== IDH2 Isocitrate dehydrogenase [NAD] subunit 2, mitochondrial, Saccharomyces cerevisiae [P28241] ==

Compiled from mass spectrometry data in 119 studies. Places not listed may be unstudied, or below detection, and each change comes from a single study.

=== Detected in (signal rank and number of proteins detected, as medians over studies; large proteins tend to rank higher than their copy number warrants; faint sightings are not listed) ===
* meiotic cells	rank 65 of 2600 (1 study)
* colonies	rank 140 of 2500 (1 study)
* cultured cells	rank 330 of 2800 (94 studies, middle half 220 to 420)
* yeast bread (Triticum aestivum with Saccharomyces cerevisiae)	rank 540 of 1400 (1 study)

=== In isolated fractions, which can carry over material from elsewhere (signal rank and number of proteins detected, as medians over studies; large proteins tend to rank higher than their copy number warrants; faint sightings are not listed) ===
* cultured cells, mitochondria	rank 29 of 2600 (7 studies, 8 to 74)
* cultured cells, 3,000 g pellet	rank 140 of 3900 (1 study)
* cultured cells, 1,000 g pellet	rank 150 of 3900 (1 study)
* cultured cells, vacuolar membrane	rank 280 of 2600 (1 study)
* cultured cells, 6,000 g pellet	rank 350 of 4000 (1 study)
* cultured cells, vacuoles	rank 280 of 2000 (2 studies, 140 to 410)
* cultured cells, soluble fraction	rank 340 of 2700 (3 studies, 230 to 390)
* cultured cells, insoluble fraction	rank 430 of 3000 (2 studies, 300 to 560)
* cultured cells, ribosomes	rank 340 of 1900 (1 study)
* cultured cells, nucleus	rank 650 of 3400 (2 studies, 560 to 740)
* cultured cells, carbonate-washed membranes	rank 650 of 2900 (1 study)
* cultured cells, chromatin	rank 810 of 4300 (2 studies, 550 to 1100)
* cultured cells, crude membranes	rank 910 of 3500 (1 study)

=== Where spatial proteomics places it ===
* mitochondrion	yeast cells

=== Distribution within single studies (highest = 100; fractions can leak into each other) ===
* fractions of cultured cells: 100 kDa filter retentate 100, 50 kDa filter retentate 60, 30 kDa filter retentate 23
* fractions of cultured cells: 3,000 g pellet 100, 1,000 g pellet 87, 6,000 g pellet 27, 12,000 g pellet 1

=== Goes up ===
* wild-type Saccharomyces cerevisiae cells grown in SCD medium; rpn4 deletion vs wild type, both untreated: 1.6-fold (n=4)
* Saccharomyces cerevisiae cells; 42 °C for 60 min vs 25 °C, Hsf1-depleted Msn2/4-deleted cells: 1.6-fold (n=3)
* Saccharomyces cerevisiae cells; 37 °C for 60 min vs 25 °C, Hsf1-depleted Msn2/4-deleted cells: 1.6-fold (n=3)
* Saccharomyces cerevisiae anchor-away strain cells; 42 °C for 30 min vs 25 °C, control strain: 1.6-fold (n=3)
* Saccharomyces cerevisiae anchor-away strain cells; 42 °C for 30 min vs 25 °C, Hsf1-depleted Msn2/4-deleted cells: 1.5-fold (n=3)
* Saccharomyces cerevisiae whole-cell lysates from liquid culture; 48 h vs 24 h of growth, wild type: 2-fold (n=4)
* Saccharomyces cerevisiae cells; ethanol vs glucose as carbon source, wild type: 3.6-fold (n=4)
* whole cells of Saccharomyces cerevisiae strain BY4741; oleate vs glucose as carbon source: 1.7-fold (n=4)

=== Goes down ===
* Saccharomyces cerevisiae cells; 2 h recovery vs YPE growth, wild type: 1.9-fold (n=3)
* Saccharomyces cerevisiae BY4741 rrp6 deletion cells vs Saccharomyces cerevisiae BY4741 wild-type cells; rrp6 deletion vs wild type, both naive: 1.6-fold (n=4)
* Saccharomyces cerevisiae cells grown on synthetic minimal glucose medium for 24 h; PMR1 deletion vs wild type: 1.3-fold (n=3)

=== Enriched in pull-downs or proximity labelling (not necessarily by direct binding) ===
* anti-FLAG pull-downs from Saccharomyces cerevisiae cells; Taf2-Flag pull-down vs untagged strain: 5.4-fold (n=3)
* cobalt-affinity pull-downs from UV-irradiated Saccharomyces cerevisiae W303 cells; His-Hsc82 pull-down vs untagged strain pull-down: 2.1-fold (n=3)
* Protein A affinity purifications from Saccharomyces cerevisiae mitochondria; Mic60-PA pull-down vs untagged wild-type control: 7-fold (n=4)

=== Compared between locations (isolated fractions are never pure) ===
* high-speed sedimentation fractions of cross-linked lysate of Saccharomyces cerevisiae cells expressing Myc-tagged Tpk3; pellet vs supernatant fraction, unstressed: 5.7-fold lower (n=3)
* Saccharomyces cerevisiae cells expressing Rtn1 bait grown in SCD complete medium; Rtn1-isolated ER membranes vs whole cell lysate: 1.3-fold higher (n=3)

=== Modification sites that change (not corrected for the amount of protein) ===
* T153 phosphorylation (P28241): Saccharomyces cerevisiae wild-type cells grown in synthetic dextrose complete medium; nitrogen starvation vs exponential growth, wild type: 2.5-fold higher (n=6)